# uppP – Undecaprenyl-diphosphatase, Staphylococcus aureus

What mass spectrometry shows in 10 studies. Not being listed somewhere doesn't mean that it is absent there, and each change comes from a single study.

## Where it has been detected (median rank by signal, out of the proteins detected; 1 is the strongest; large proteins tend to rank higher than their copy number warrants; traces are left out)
• cultured cells; #670 of 1500 (8 studies, middle half 450 to 840)

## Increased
• A549 cell infection environment vs TSB medium [ciprofloxacin-sensitive Staphylococcus aureus (strain NCTC 8325 background)]: 1.9x (n=3)
• ciprofloxacin-resistant vs ciprofloxacin-sensitive strain, both in TSB medium [ciprofloxacin-resistant Staphylococcus aureus (strain NCTC 8325 background) vs ciprofloxacin-sensitive Staphylococcus aureus (strain NCTC 8325 background)]: 2.6x (n=3)
• monensin-resistant mutant 1 vs susceptible parent strain [Staphylococcus aureus USA300 JE2 strains grown in Mueller-Hinton broth]: 1.4x (n=2)
• monensin-resistant mutant 2 vs susceptible parent strain [Staphylococcus aureus USA300 JE2 strains grown in Mueller-Hinton broth]: 2.3x (n=2)
• monensin-resistant mutant 3 vs susceptible parent strain [Staphylococcus aureus USA300 JE2 strains grown in Mueller-Hinton broth]: 1.6x (n=2)
• monensin-resistant mutant 4 vs susceptible parent strain [Staphylococcus aureus USA300 JE2 strains grown in Mueller-Hinton broth]: 1.9x (n=2)
• vancomycin (8 µg/mL, 30 min) vs untreated [cultures of vancomycin-intermediate Staphylococcus aureus strain JKD6008 grown in Mueller-Hinton medium]: 3.1x (n=3)

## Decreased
• 6 µM L15 (5 h) vs DMSO [Staphylococcus aureus USA300 Lac (JE2) cells]: 1.8x (n=4)
• 16 h vs 3 h of growth [cells of Staphylococcus aureus USA300 LAC grown in TSB]: 2.2x (n=4)
• 6 h vs 3 h of growth [secreted proteins from Staphylococcus aureus USA300 LAC cultures grown in TSB]: quantified only in 3 h (n=4)
• 16 h vs 3 h of growth [secreted proteins from Staphylococcus aureus USA300 LAC cultures grown in TSB]: quantified only in 3 h (n=4)
• cefazolin (16 µg/mL) vs untreated [Staphylococcus aureus USA300 JE2 cultures in BHI broth]: 3.8x (n=3)